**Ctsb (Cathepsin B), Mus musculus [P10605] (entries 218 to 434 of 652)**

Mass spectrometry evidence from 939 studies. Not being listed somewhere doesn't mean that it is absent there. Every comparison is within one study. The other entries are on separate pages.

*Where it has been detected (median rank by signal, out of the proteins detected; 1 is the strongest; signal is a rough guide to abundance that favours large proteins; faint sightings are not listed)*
• right atrium [no. 1100 of 5500 (2 studies, 830 to 1400)]
• cardiomyocytes [no. 640 of 1800 (3 studies, 570 to 1200)]
• ventral mesencephalon [no. 580 of 1500 (1 study)]
• heart infarct border zone [no. 820 of 2900 (1 study)]
• B16 cells [no. 1100 of 5600 (1 study)]
• gastrocnemius muscle [no. 790 of 2700 (7 studies, 330 to 1000)]
• aortic root [no. 770 of 2400 (1 study)]
• olfactory bulb [no. 830 of 2800 (1 study)]
• γδT17 cells [no. 1200 of 6100 (1 study)]
• pancreas [no. 1100 of 4800 (4 studies, 500 to 1400)]
• LM3 cells [no. 1200 of 5800 (1 study)]
• muscle satellite cells [no. 820 of 2700 (1 study)]
• alveolar type 2 cells [no. 980 of 3700 (1 study)]
• sperm [no. 1000 of 4200 (3 studies, 930 to 2000)]
• peritoneal mast cells [no. 1100 of 4700 (1 study)]
• small mesenteric artery [no. 540 of 1100 (1 study)]
• hepatocellular carcinoma tumor [no. 550 of 1100 (1 study)]
• Th2 cells [no. 1400 of 7200 (2 studies, 1300 to 1500)]
• ear dermis [no. 740 of 2000 (1 study)]
• adult worm (Schistosoma mansoni with Mus musculus) [no. 600 of 1300 (1 study)]
• blood basophils [no. 1000 of 3700 (1 study)]
• kidney glomerulus [no. 1600 of 8800 (1 study)]
• spermatocytes [no. 1500 of 7000 (1 study)]
• spinal cord [no. 1000 of 3400 (4 studies, 870 to 1100)]
• MPC3 cells [no. 880 of 2500 (1 study)]
• preMegE bone marrow progenitors [no. 1100 of 4200 (1 study)]
• nucleus accumbens [no. 730 of 1700 (4 studies, 570 to 760)]
• spermatogonia [no. 1400 of 5900 (2 studies, 940 to 1800)]
• RIL-175 cells [no. 770 of 1900 (1 study)]
• superior mesenteric artery [no. 870 of 2400 (1 study)]
• colon (Mus musculus with Citrobacter rodentium) [no. 1200 of 4700 (1 study)]
• glomerulus [no. 1100 of 4100 (4 studies, 930 to 3000)]
• KPK cells [no. 1100 of 3700 (1 study)]
• frontal cortex [no. 960 of 2800 (2 studies, 580 to 1300)]
• colon epithelium (Mus musculus with Citrobacter rodentium) [no. 1500 of 6300 (1 study)]
• hippocampal neurons [no. 1600 of 7300 (2 studies, 360 to 2800)]
• pluripotent stem cells [no. 1600 of 7000 (1 study)]
• cytotoxic T cells [no. 1500 of 6600 (5 studies, 1400 to 2500)]
• KP-1 cells [no. 1100 of 3600 (1 study)]
• hematopoietic progenitor cells [no. 1500 of 6600 (1 study)]
• E0771 cells [no. 1500 of 6000 (1 study)]
• medial forebrain bundle [no. 730 of 1500 (1 study)]
• mixed forebrain culture [no. 1100 of 3300 (1 study)]
• caudate putamen [no. 730 of 1500 (1 study)]
• neocortex [no. 1400 of 5100 (1 study)]
• preCFU-E bone marrow progenitors [no. 1300 of 4400 (1 study)]
• Purkinje cells [no. 990 of 2600 (1 study)]
• CT26 cells [no. 890 of 2100 (1 study)]
• triceps brachii muscle [no. 870 of 2000 (1 study)]
• skeletal muscle fibers [no. 840 of 1800 (1 study)]
• Neuro-2a cells [no. 1600 of 6900 (3 studies, 1200 to 1700)]
• blood progenitor cells [no. 1800 of 8300 (1 study)]
• retina [no. 1100 of 3000 (14 studies, middle half 820 to 1600)]
• MH22a cells [no. 1600 of 6300 (1 study)]
• embryo head [no. 1800 of 7400 (1 study)]
• dentate gyrus granule cell layer [no. 1300 of 3700 (1 study)]
• ventral tegmental area [no. 1200 of 3200 (1 study)]
• Hepa 1-6 cells [no. 1600 of 6100 (2 studies, 950 to 2300)]
• ileum [no. 1600 of 6100 (1 study)]
• ML-1 cells [no. 1800 of 7000 (1 study)]
• spinal cord stem cell cultures [no. 1500 of 4900 (1 study)]
• posterior presomitic mesoderm [no. 1900 of 7400 (1 study)]
• MutuDC cells [no. 1700 of 6400 (1 study)]
• spleen T cells [no. 1300 of 3300 (1 study)]
• NSC-34 cells [no. 1700 of 6300 (1 study)]
• full-grown oocytes [no. 1400 of 3800 (2 studies, 1200 to 1600)]
• LSK hematopoietic stem and progenitor cells [no. 890 of 1500 (1 study)]
• splenic CD4+ T cells [no. 940 of 1700 (1 study)]
• kidney tubules [no. 1800 of 6100 (2 studies, 1500 to 2100)]
• Th17 cells [no. 1300 of 3100 (1 study)]
• round spermatids [no. 1700 of 5200 (1 study)]
• natural killer cells [no. 1600 of 4600 (2 studies, 1400 to 1800)]
• neural stem cells [no. 1400 of 3700 (4 studies, 160 to 3400)]
• head [no. 1800 of 5800 (1 study)]
• anterior presomitic mesoderm [no. 2100 of 7500 (1 study)]
• somites [no. 2100 of 7500 (1 study)]
• kidney abscess (Mus musculus with Staphylococcus aureus) [no. 1100 of 2100 (1 study)]
• cardiac endothelial cells [no. 1100 of 2100 (1 study)]
• embryo [no. 1800 of 5400 (2 studies, 840 to 2800)]
• marginal zone B cells [no. 1700 of 4900 (1 study)]
• splenic marginal zone B cells [no. 1700 of 4900 (1 study)]
• proximal colon [no. 1900 of 5900 (1 study)]
• distal colon [no. 2000 of 6000 (1 study)]
• cecal contents (microbial community with Mus musculus) [no. 1100 of 1800 (1 study)]
• CGR8 cells [no. 2100 of 6000 (1 study)]
• hippocampal graft (Homo sapiens with Mus musculus) [no. 2400 of 7600 (1 study)]
• activated splenocytes [no. 1900 of 5000 (1 study)]
• CD8+ T cells [no. 2200 of 6600 (13 studies, middle half 1600 to 2400)]
• mini-oocytes [no. 2100 of 6000 (1 study)]
• tendon [no. 1500 of 3000 (2 studies, 1200 to 1800)]
• T-cell blasts [no. 1800 of 4100 (1 study)]
• pre-B cells [no. 1500 of 3000 (2 studies, 1500 to 1600)]
• spinal cord neural stem cells [no. 2100 of 5400 (1 study)]
• Pfa1 embryonic fibroblasts [no. 1300 of 1900 (1 study)]
• lens [no. 1600 of 3100 (2 studies, 1300 to 1900)]
• embryonic stem cells [no. 2100 of 5000 (23 studies, middle half 1200 to 2400)]
• gastruloids [no. 2100 of 5000 (1 study)]
• cerebral microvessels [no. 1500 of 2300 (1 study)]
• naive CD4+ T cells [no. 2000 of 3800 (2 studies, 1200 to 2700)]
• morula [no. 1900 of 3300 (1 study)]
• activated T cells [no. 1600 of 2300 (1 study)]
• lymph node T cells [no. 2800 of 7000 (1 study)]
• inhibitory forebrain neurons [no. 2000 of 3800 (1 study)]
• bone marrow pro/pre-B cells [no. 2200 of 4200 (1 study)]
• Hoxb8 progenitor cells [no. 2400 of 4800 (1 study)]
• embryonic cerebral cortex [no. 2700 of 6200 (2 studies, 1400 to 4100)]
• activated CD4+ T cells [no. 2400 of 4600 (2 studies)]
• naive CD8+ T cells [no. 2400 of 4700 (2 studies, 2200 to 2600)]
• neural progenitor cells [no. 2400 of 4600 (2 studies, 420 to 4400)]
• dentate gyrus [no. 2200 of 3800 (2 studies, 1200 to 3200)]
• midbrain [no. 2600 of 5100 (1 study)]
• forebrain [no. 2500 of 4700 (2 studies, 1000 to 4000)]
• peripheral nerve [no. 2000 of 2900 (1 study)]
• CLU177 cells [no. 2400 of 4100 (1 study)]
• oocytes [no. 2200 of 3600 (5 studies, 1200 to 2500)]
• B cells [no. 3100 of 6800 (2 studies, 2600 to 3600)]
• 4-cell embryo [no. 2300 of 3600 (2 studies, 1200 to 3400)]
• spleen B cells [no. 2800 of 5300 (1 study)]
• 8-cell embryo [no. 2400 of 3900 (2 studies, 1300 to 3600)]
• B16-F10 cells [no. 3300 of 7400 (1 study)]
• blastocyst [no. 2600 of 4400 (3 studies, 800 to 3100)]
• Pfa1 cells [no. 2600 of 4100 (1 study)]
• late 2-cell embryo [no. 3400 of 5200 (2 studies, 3200 to 3500)]

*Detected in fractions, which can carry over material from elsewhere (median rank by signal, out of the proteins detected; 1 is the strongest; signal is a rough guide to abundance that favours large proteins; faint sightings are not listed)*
• 9091 pancreatic cancer cells, culture medium [no. 3 of 2700 (1 study)]
• 8661 pancreatic cancer cells, culture medium [no. 10 of 2600 (1 study)]
• gonadal white adipocytes, culture medium [no. 30 of 6900 (1 study)]
• bone marrow-derived macrophages, extracellular vesicles [no. 11 of 830 (1 study)]
• RAW264.7 cells, culture medium [no. 12 of 680 (1 study)]
• bone marrow-derived macrophages, culture medium [no. 20 of 1200 (1 study)]
• astrocytes, culture medium [no. 37 of 3400 (1 study)]
• brain endothelial cells, culture medium [no. 30 of 2000 (1 study)]
• pancreatic cancer cells, culture medium [no. 37 of 2800 (1 study)]
• bone marrow-derived macrophages, phagosomes [no. 34 of 2100 (1 study)]
• Melan-a cells, culture medium [no. 24 of 850 (1 study)]
• MC38 cells, culture medium [no. 36 of 1800 (1 study)]
• reprogrammed hepatocytes, culture medium [no. 45 of 1700 (1 study)]
• embryonic fibroblasts, culture medium [no. 54 of 2300 (2 studies, 52 to 56)]
• Tm1 cells, culture medium [no. 42 of 940 (1 study)]
• fibroblasts, culture medium [no. 66 of 1900 (2 studies, 64 to 69)]
• spleen macrophages, culture medium [no. 26 of 280 (1 study)]
• cancer-associated fibroblasts, culture medium [no. 92 of 3400 (1 study)]
• cortical cultures, culture medium [no. 82 of 2500 (1 study)]
• bone marrow, membranes [no. 150 of 8500 (1 study)]
• dermal fibroblasts, culture medium [no. 44 of 510 (3 studies, 41 to 130)]
• Renca cells, extracellular vesicles [no. 60 of 840 (1 study)]
• MH-S cells, extracellular vesicles [no. 140 of 4300 (1 study)]
• cerebrospinal fluid, depleted of abundant proteins [no. 33 of 220 (1 study)]
• cortical cultures, culture medium (Mus musculus with Human alphaherpesvirus 1) [no. 120 of 2600 (1 study)]
• J774 macrophages, light membranes [no. 140 of 3100 (1 study)]
• keratinocytes, culture medium [no. 45 of 330 (1 study)]
• primary hepatocytes, culture medium [no. 140 of 2900 (1 study)]
• primary neurons, culture medium [no. 56 of 450 (2 studies, 4 to 110)]
• brain endothelial cells, extracellular vesicles [no. 190 of 4900 (1 study)]
• brain, peptide fraction (molecular weight cut-off filtrate) [no. 67 of 630 (1 study)]
• dental epithelium, nucleus [no. 120 of 2000 (1 study)]
• kidney tubular epithelial cells, mitochondria [no. 100 of 1400 (1 study)]
• brown adipocytes, mitochondria [no. 170 of 3200 (1 study)]
• bone marrow neutrophils, neutrophil extracellular traps [no. 240 of 4600 (1 study)]
• C2C12 myotubes, culture medium [no. 120 of 1200 (1 study)]
• mesothelial cells, membranes [no. 300 of 6000 (1 study)]
• small intestinal epithelial cells, cytosol [no. 270 of 4900 (1 study)]
• prostate organoids, culture medium [no. 70 of 310 (1 study)]
• adipocytes, extracellular vesicles [no. 170 of 1800 (1 study)]
• liver, extracellular matrix [no. 220 of 2800 (1 study)]
• pancreatic stellate cells, culture medium [no. 69 of 260 (1 study)]
• liver, cytoplasm [no. 350 of 6600 (1 study)]
• liver, mitochondria [no. 200 of 1900 (6 studies, 110 to 500)]
• blood serum, HDL [no. 120 of 610 (1 study)]
• 3T3-J2 fibroblasts, culture medium [no. 160 of 1100 (1 study)]
• embryonic fibroblasts, membranes [no. 300 of 3700 (1 study)]
• pancreas, peptide fraction (molecular weight cut-off filtrate) [no. 110 of 510 (1 study)]
• kidney, mitochondria [no. 200 of 1600 (1 study)]
• brown adipose tissue, mitochondria [no. 180 of 1100 (6 studies, 110 to 430)]
• C2C12 cells, cytoplasm [no. 450 of 6900 (1 study)]
• hepatic stellate cells, cytosol [no. 310 of 3100 (1 study)]
• cortical neuron soma, soma [no. 430 of 5800 (1 study)]
• bone marrow neutrophils, neutrophil extracellular traps (Mus musculus with SFTS virus) [no. 370 of 4200 (1 study)]
• brain, mitochondria [no. 300 of 2700 (2 studies, 280 to 310)]
• blood serum, glycoprotein enrichment [no. 140 of 600 (1 study)]
• bone marrow, cytoplasm [no. 500 of 7300 (1 study)]
• SCLC cells, extracellular vesicles [no. 280 of 2300 (1 study)]
• small intestinal epithelial cells, membranes [no. 480 of 6400 (1 study)]
• dental epithelium, cytoplasm [no. 180 of 790 (1 study)]
• primary myoblasts, cytoplasm [no. 410 of 3800 (1 study)]
• brain microvessels, microvascular fragments [no. 650 of 9100 (1 study)]
• RAW264.7 cells, extracellular vesicles [no. 210 of 930 (1 study)]
• iKras PDAC cells, RNA-bound proteins (OOPS interface) [no. 370 of 2600 (1 study)]
• intestinal organoids, mitochondria [no. 380 of 2700 (1 study)]
• inferior colliculus, synaptosome-enriched P2 fraction [no. 530 of 4700 (1 study)]
• skeletal muscle, cytosol [no. 300 of 1500 (1 study)]
• MIN6 cells, culture medium [no. 260 of 1100 (1 study)]
• cerebral cortex, synaptosomes [no. 640 of 6400 (2 studies, 450 to 820)]
• liver, membranes [no. 500 of 3500 (1 study)]
• hepatocytes, culture medium [no. 320 of 1400 (1 study)]
• brain, extracellular vesicles [no. 530 of 3700 (1 study)]
• cerebral cortex, cytosol [no. 830 of 8200 (1 study)]
• embryonic stem cells, nucleus [no. 600 of 4200 (1 study)]
• placenta, extracellular vesicles [no. 340 of 1200 (1 study)]
• skeletal muscle, soluble fraction [no. 550 of 3100 (1 study)]
• primary hepatocytes, insoluble fraction [no. 460 of 2200 (1 study)]
• GT1-7 cells, light organelle pellet [no. 610 of 3500 (1 study)]
• cerebellum, synaptic membranes [no. 570 of 3000 (1 study)]
• hippocampus, cytosol [no. 920 of 7800 (1 study)]
• bone marrow-derived dendritic cells, phagosomes [no. 500 of 2300 (1 study)]
• kidney, extracted fraction [no. 540 of 2300 (1 study)]
• heart, membranes [no. 710 of 3800 (2 studies, 390 to 1000)]
• frontal cortex, synaptosomes [no. 650 of 3000 (1 study)]
• hepatic stellate cells, membranes [no. 760 of 3900 (1 study)]
• embryonic fibroblasts, cytoplasm [no. 550 of 2000 (1 study)]
• heart left ventricle, soluble fraction [no. 770 of 3800 (1 study)]
• mesothelial cells, cytosol [no. 820 of 4200 (1 study)]
• kidney, nuclear extract [no. 1100 of 7200 (1 study)]
• iKras PDAC cells, OOPS organic phase [no. 670 of 2800 (1 study)]
• hippocampus, synaptosomes [no. 960 of 4900 (4 studies, 610 to 1200)]
• liver, nuclear extract [no. 1200 of 6500 (1 study)]
• synaptosomes [no. 810 of 3000 (1 study)]
• prefrontal cortex, synaptic membranes [no. 820 of 3100 (1 study)]